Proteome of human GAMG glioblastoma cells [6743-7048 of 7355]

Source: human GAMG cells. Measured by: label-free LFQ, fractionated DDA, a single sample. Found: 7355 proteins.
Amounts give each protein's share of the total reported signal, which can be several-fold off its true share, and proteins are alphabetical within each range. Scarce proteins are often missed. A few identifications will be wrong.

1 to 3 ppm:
symbol,protein_name
ABCA1,Phospholipid-transporting ATPase ABCA1
ABL2,Tyrosine-protein kinase ABL2
ABLIM1,
ACAD10,Acyl-CoA dehydrogenase family member 10
ACADS,"Short-chain specific acyl-CoA dehydrogenase, mitochondrial"
ACOT11,Acyl-coenzyme A thioesterase 11
ADAT2,tRNA-specific adenosine deaminase 2
ADCY3,Adenylate cyclase type 3
AGAP1,"Arf-GAP with GTPase, ANK repeat and PH domain-containing protein 1"
AGTPBP1,Cytosolic carboxypeptidase 1
ALG14,UDP-N-acetylglucosamine transferase subunit ALG14
ALKBH2,DNA oxidative demethylase ALKBH2
AMD1,S-adenosylmethionine decarboxylase proenzyme
AMOTL1,Angiomotin-like protein 1
AMOTL2,Angiomotin-like protein 2
AMPD3,AMP deaminase 3
AP1S3,AP-1 complex subunit sigma-3
APOL3,Apolipoprotein L3
ARHGAP39,Rho GTPase-activating protein 39
ARL13B,ADP-ribosylation factor-like protein 13B
ASRGL1,Isoaspartyl peptidase/L-asparaginase
B3KVD4,"cDNA FLJ16429 fis, clone BRACE3008238, highly similar to Zinc finger and BTB domain-containing protein 4"
B4DPC0,"cDNA FLJ52713, moderately similar to Mus musculus leucine rich repeat (in FLII) interacting protein 1 (Lrrfip1), mRNA"
B4E2V3,non-specific serine/threonine protein kinase
B8XCX8,EPC1/ASXL2b fusion protein
BACE2,Beta-secretase 2
BMAL1,Basic helix-loop-helix ARNT-like protein 1
BORCS6,BLOC-1-related complex subunit 6
BRD9,Bromodomain-containing protein 9
BRMS1,Breast cancer metastasis-suppressor 1
BRMS1L,Breast cancer metastasis-suppressor 1-like protein
BSCL2,Seipin
C1GALT1C1,C1GALT1-specific chaperone 1
C1orf198,Uncharacterized protein C1orf198
C8orf88,Uncharacterized protein C8orf88
CABIN1,Calcineurin-binding protein cabin-1
CAMK1D,Calcium/calmodulin-dependent protein kinase type 1D
CCDC102A,Coiled-coil domain-containing protein 102A
CCDC71,Coiled-coil domain-containing protein 71
CCDC82,Coiled-coil domain-containing protein 82
CDC37L1,Hsp90 co-chaperone Cdc37-like 1
CDR2L,Cerebellar degeneration-related protein 2-like
CEP57,Centrosomal protein of 57 kDa
CHD6,Chromodomain-helicase-DNA-binding protein 6
CIBAR1,CBY1-interacting BAR domain-containing protein 1
CLASRP,CLK4-associating serine/arginine rich protein
CLEC16A,Protein CLEC16A
CMIP,C-Maf-inducing protein
CNIH1,Protein cornichon homolog 1
COX15,Heme A synthase COX15
CSF1,Macrophage colony-stimulating factor 1
CTBS,Di-N-acetylchitobiase
DALRD3,DALR anticodon-binding domain-containing protein 3
DENND11,DENN domain-containing protein 11
DENND1A,DENN domain-containing protein 1A
DENND4A,C-myc promoter-binding protein
DGCR2,Integral membrane protein DGCR2/IDD
DHDDS,Dehydrodolichyl diphosphate synthase complex subunit DHDDS
DHRS1,Dehydrogenase/reductase SDR family member 1
DKK3,Dickkopf-related protein 3
DNA2,DNA replication ATP-dependent helicase/nuclease DNA2
DNAJC14,DnaJ homolog subfamily C member 14
DNAJC30,"DnaJ homolog subfamily C member 30, mitochondrial"
DOCK11,Dedicator of cytokinesis protein 11
DOCK4,Dedicator of cytokinesis protein 4
DOLK,Dolichol kinase
DOP1A,Protein DOP1A
DPH3,Diphthamide biosynthesis protein 3
DTWD1,tRNA-uridine aminocarboxypropyltransferase 1
DUSP23,Dual specificity protein phosphatase 23
DYNC2LI1,Cytoplasmic dynein 2 light intermediate chain 1
EAF1,ELL-associated factor 1
EBAG9,Receptor-binding cancer antigen expressed on SiSo cells
EFR3B,Protein EFR3 homolog B
EIF2AK3,Eukaryotic translation initiation factor 2-alpha kinase 3
ELF1,ETS-related transcription factor Elf-1
ENOSF1,Mitochondrial enolase superfamily member 1
EPB41L4B,Band 4.1-like protein 4B
ERCC6,DNA excision repair protein ERCC-6
ERCC8,DNA excision repair protein ERCC-8
EVI2B,Protein EVI2B
EXT1,Exostosin-1
FAM161A,Protein FAM161A
FAM76A,Protein FAM76A
FANCG,Fanconi anemia group G protein
FARS2,"Phenylalanine--tRNA ligase, mitochondrial"
FBXL15,F-box/LRR-repeat protein 15
FBXL17,F-box/LRR-repeat protein 17
FBXL4,F-box/LRR-repeat protein 4
FBXW8,F-box/WD repeat-containing protein 8
FEZ2,Fasciculation and elongation protein zeta-2
FIRRM,FIGNL1-interacting regulator of recombination and mitosis
FIZ1,Flt3-interacting zinc finger protein 1
FKBPL,FK506-binding protein-like
FURIN,Furin
GCOM1,DNA-directed RNA polymerase II subunit GRINL1A
GID4,Glucose-induced degradation protein 4 homolog
GLTPD2,Glycolipid transfer protein domain-containing protein 2
GPBP1L1,Vasculin-like protein 1
GPCPD1,Glycerophosphocholine phosphodiesterase GPCPD1
GSTCD,Glutathione S-transferase C-terminal domain-containing protein
GUF1,"Translation factor GUF1, mitochondrial"
HECW1,E3 ubiquitin-protein ligase HECW1
HECW2,E3 ubiquitin-protein ligase HECW2
HJURP,Holliday junction recognition protein
HLA-B,"HLA class I histocompatibility antigen, B alpha chain"
HMG20B,SWI/SNF-related matrix-associated actin-dependent regulator of chromatin subfamily E member 1-related
HRH1,Histamine H1 receptor
HSPA1L,Heat shock 70 kDa protein 1-like
HYKK,Hydroxylysine kinase
IBA57,"Iron-sulfur cluster assembly factor IBA57, mitochondrial"
IFT70B/IFT70A,Intraflagellar transport protein 70B
INTS2,Integrator complex subunit 2
IRF9,Interferon regulatory factor 9
ITGB1BP1,Integrin beta-1-binding protein 1
ITPK1,Inositol-tetrakisphosphate 1-kinase
ITPR1,"Inositol 1,4,5-trisphosphate receptor"
JUNB,Transcription factor JunB
KATNBL1,KATNB1-like protein 1
KDM1B,Lysine-specific histone demethylase 2
KDM2B,Lysine-specific demethylase 2B
KLF13,Krueppel-like factor 13
KLHDC2,Kelch domain-containing protein 2
KLHL13,Kelch-like protein 13
KSR1,Kinase suppressor of Ras 1
KXD1,KxDL motif-containing protein 1
LIPE,Hormone-sensitive lipase
LNX2,Ligand of Numb protein X 2
LPIN2,Phosphatidate phosphatase LPIN2
LPIN3,Phosphatidate phosphatase LPIN3
LRIG2,Leucine-rich repeats and immunoglobulin-like domains protein 2
LRP12,Low-density lipoprotein receptor-related protein 12
LTO1,Protein LTO1 homolog
LYRM1,LYR motif-containing protein 1
MAN2A2,Alpha-mannosidase 2x
MCL1,Induced myeloid leukemia cell differentiation protein Mcl-1
MED31,Mediator of RNA polymerase II transcription subunit 31
METAP1D,"Methionine aminopeptidase 1D, mitochondrial"
METTL2A,tRNA N(3)-cytidine methyltransferase METTL2A
MGA,MAX gene-associated protein
MGAT5,"Alpha-1,6-mannosylglycoprotein 6-beta-N-acetylglucosaminyltransferase A"
Mgu,Uroporphyrinogen-III synthase
MICU1,"Calcium uptake protein 1, mitochondrial"
MIEF1,Mitochondrial dynamics protein MIEF1
MIGA1,Mitoguardin 1
MIGA2,Mitoguardin 2
MINDY2,Ubiquitin carboxyl-terminal hydrolase MINDY-2
MMP14,Matrix metalloproteinase-14
MPV17L2,Mpv17-like protein 2
MRAS,Ras-related protein M-Ras
MSANTD2,Myb/SANT-like DNA-binding domain-containing protein 2
MTFMT,"Methionyl-tRNA formyltransferase, mitochondrial"
MTG2,Mitochondrial ribosome-associated GTPase 2
MTMR3,"Phosphatidylinositol-3,5-bisphosphate 3-phosphatase MTMR3"
MUL1,Mitochondrial ubiquitin ligase activator of NFKB 1
NAT9,Alpha/beta-tubulin-N-acetyltransferase 9
NCKAP5L,NCK associated protein 5 like
NFASC,Neurofascin
NFATC3,"Nuclear factor of activated T-cells, cytoplasmic 3"
NGRN,Neugrin
NHSL1,NHS-like protein 1
NIN,Ninein
NPRL3,GATOR1 complex protein NPRL3
NRP2,Neuropilin-2
NTHL1,Endonuclease III-like protein 1
NUDT6,Nucleoside diphosphate-linked moiety X motif 6
ODC1,Ornithine decarboxylase
OGFOD2,2-oxoglutarate and iron-dependent oxygenase domain-containing protein 2
ORM1,Alpha-1-acid glycoprotein 1
OSCP1,Protein OSCP1
OXSM,"3-oxoacyl-[acyl-carrier-protein] synthase, mitochondrial"
PAGE5,P antigen family member 5
PAIP2,Polyadenylate-binding protein-interacting protein 2
PCBP2,Poly(rC) binding protein 2
PCBP3,Poly(rC)-binding protein 3
PCDH15,Protocadherin-15
PCGF3,Polycomb group RING finger protein 3
PEAK1,Inactive tyrosine-protein kinase PEAK1
PET117,"Protein PET117 homolog, mitochondrial"
PEX6,Peroxisomal ATPase PEX6
PEX7,Peroxisomal targeting signal 2 receptor
PFKFB3,"6-phosphofructo-2-kinase/fructose-2,6-bisphosphatase 3"
PGAP1,GPI inositol-deacylase
PHAF1,Phagosome assembly factor 1
PHF19,PHD finger protein 19
PIGB,"GPI alpha-1,2-mannosyltransferase 3"
PKP4,Plakophilin-4
PLEKHA1,Pleckstrin homology domain-containing family A member 1
PLEKHA8,Pleckstrin homology domain-containing family A member 8
PLEKHN1,Pleckstrin homology domain-containing family N member 1
POLR3E,DNA-directed RNA polymerase III subunit RPC5
POLR3H,DNA-directed RNA polymerase III subunit RPC8
POU2F1,"POU domain, class 2, transcription factor 1"
PPIP5K1,Inositol hexakisphosphate and diphosphoinositol-pentakisphosphate kinase 1
PPP1R16A,Protein phosphatase 1 regulatory subunit 16A
PTGDS,Prostaglandin-H2 D-isomerase
PTPRC,Receptor-type tyrosine-protein phosphatase C
PTPRS,Receptor-type tyrosine-protein phosphatase S
PXDN,Peroxidasin homolog
PYGO2,Pygopus homolog 2
R3HDM4,R3H domain-containing protein 4
RAB42,Ras-related protein Rab-42
REEP1,Receptor expression-enhancing protein 1
RFLNB,Refilin-B
RGS20,Regulator of G-protein signaling 20
RGS3,Regulator of G-protein signaling 3
RHBDD1,Rhomboid-related protein 4
RHBDD3,Rhomboid domain-containing protein 3
RHBDF2,Inactive rhomboid protein 2
RIPK2,Receptor-interacting serine/threonine-protein kinase 2
RMDN2,Regulator of microtubule dynamics protein 2
RMI2,RecQ-mediated genome instability protein 2
RNF121,E3 ubiquitin ligase RNF121
RNF130,E3 ubiquitin-protein ligase RNF130
RNF167,E3 ubiquitin-protein ligase RNF167
RNF187,E3 ubiquitin-protein ligase RNF187
RNFT1,E3 ubiquitin-protein ligase RNFT1
RPGR,X-linked retinitis pigmentosa GTPase regulator
RPS6KA5,Ribosomal protein S6 kinase alpha-5
RPS6KC1,Ribosomal protein S6 kinase delta-1
RSAD1,"Radical S-adenosyl methionine domain-containing protein 1, mitochondrial"
RWDD3,RWD domain-containing protein 3
S100PBP,S100P-binding protein
SARAF,Store-operated calcium entry-associated regulatory factor
SCAI,Protein SCAI
SCAND1,SCAN domain-containing protein 1
SCNM1,Sodium channel modifier 1
SELENON,Selenoprotein N
SENP2,Sentrin-specific protease 2
SENP5,Sentrin-specific protease 5
SENP7,Sentrin-specific protease 7
SFR1,Swi5-dependent recombination DNA repair protein 1 homolog
SGMS2,Phosphatidylcholine:ceramide cholinephosphotransferase 2
SH3BP2,SH3 domain-binding protein 2
SIRT2,NAD-dependent protein deacetylase sirtuin-2
SIX5,Homeobox protein SIX5
SLC43A3,Equilibrative nucleobase transporter 1
SLCO3A1,Solute carrier organic anion transporter family member 3A1
SLFN11,Schlafen family member 11
SMYD4,Protein-lysine N-methyltransferase SMYD4
SNCB,Beta-synuclein
SNTA1,Alpha-1-syntrophin
SOCS6,Suppressor of cytokine signaling 6
SOS2,Son of sevenless homolog 2
SP2,Transcription factor Sp2
SPA17,Sperm surface protein Sp17
SPATA20,Spermatogenesis-associated protein 20
SSX2IP,Afadin- and alpha-actinin-binding protein
STIL,SCL-interrupting locus protein
STRADA,STE20-related kinase adapter protein alpha
STYX,Serine/threonine/tyrosine-interacting protein
SUPT3H,Transcription initiation protein SPT3 homolog
SYCE1,Synaptonemal complex central element protein 1
SYCP1,Synaptonemal complex protein 1
TAF5L,TAF5-like RNA polymerase II p300/CBP-associated factor-associated factor 65 kDa subunit 5L
TATDN2,3'-5' RNA nuclease TATDN2
TBC1D8B,TBC1 domain family member 8B
TBX3,T-box transcription factor TBX3
TCHP,Trichoplein keratin filament-binding protein
TDRP,Testis development-related protein
TEAD3,Transcriptional enhancer factor TEF-5
TEFM,"Transcription elongation factor, mitochondrial"
TFEB,Transcription factor EB
THUMPD2,U6 snRNA (guanine-N(2))-methyltransferase THUMPD2
TIAM1,Rho guanine nucleotide exchange factor TIAM1
TIPIN,TIMELESS-interacting protein
TMCC3,Transmembrane and coiled-coil domain protein 3
TMEM63A,Mechanosensitive cation channel TMEM63A
TNFAIP8L1,Tumor necrosis factor alpha-induced protein 8-like protein 1
TNFAIP8L3,Tumor necrosis factor alpha-induced protein 8-like protein 3
TNK2,Activated CDC42 kinase 1
TOR4A,Torsin-4A
TRAF3,TNF receptor-associated factor 3
TRAPPC14,Trafficking protein particle complex subunit 14
TRIM9,E3 ubiquitin-protein ligase TRIM9
TRPM7,Transient receptor potential cation channel subfamily M member 7
TTC12,Tetratricopeptide repeat protein 12
TTC3,E3 ubiquitin-protein ligase TTC3
TTC8,Tetratricopeptide repeat protein 8
TTMP,TPA-induced transmembrane protein
TUBE1,Tubulin epsilon chain
TUSC3,Dolichyl-diphosphooligosaccharide--protein glycosyltransferase subunit TUSC3
UBN1,Ubinuclein-1
UBXN2B,UBX domain-containing protein 2B
USP12,Ubiquitin carboxyl-terminal hydrolase 12
USP42,Ubiquitin carboxyl-terminal hydrolase 42
VCPKMT,Protein N-lysine methyltransferase METTL21D
WDR19,WD repeat-containing protein 19
WDR35,WD repeat-containing protein 35
WDR83,WD repeat domain-containing protein 83
WDR89,WD repeat-containing protein 89
XYLT2,Xylosyltransferase 2
ZBTB10,Zinc finger and BTB domain-containing protein 10
ZBTB14,Zinc finger and BTB domain-containing protein 14
ZBTB40,Zinc finger and BTB domain-containing protein 40
ZBTB43,Zinc finger and BTB domain-containing protein 43
ZC3H12A,Endoribonuclease ZC3H12A
ZCCHC7,Zinc finger CCHC domain-containing protein 7
ZDHHC14,Palmitoyltransferase ZDHHC14
ZDHHC4,Palmitoyltransferase ZDHHC4
ZNF236,Zinc finger protein 236
ZNF277,Zinc finger protein 277
ZNF280D,Zinc finger protein 280D
ZNF462,Zinc finger protein 462
ZNF512B,Zinc finger protein 512B
ZRSR2/ZRSR2P1,U2 small nuclear ribonucleoprotein auxiliary factor 35 kDa subunit-related protein 2